## Probable metabolite transport protein CsbC (csbC) in Bacillus subtilis

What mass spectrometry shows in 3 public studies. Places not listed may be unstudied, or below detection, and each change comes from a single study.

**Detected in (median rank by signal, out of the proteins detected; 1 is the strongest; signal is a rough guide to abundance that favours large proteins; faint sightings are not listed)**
- pellicle biofilm  rank 1600 of 2500 (1 study)
- cultured cells  rank 1500 of 2200 (1 study)

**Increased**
- 3% ethanol (60 min) vs untreated, in rsbRA/rsbS stop-codon strain — Bacillus subtilis PY79 cells with stop codons in rsbRA and rsbS and deletion of other stressosome components — quantified only in Stop ethanol (n=3)

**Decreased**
- 32 h vs 8 h of biofilm growth — pellicle biofilm of Bacillus subtilis NCIB 3610 — quantified only in 8 h (n=3)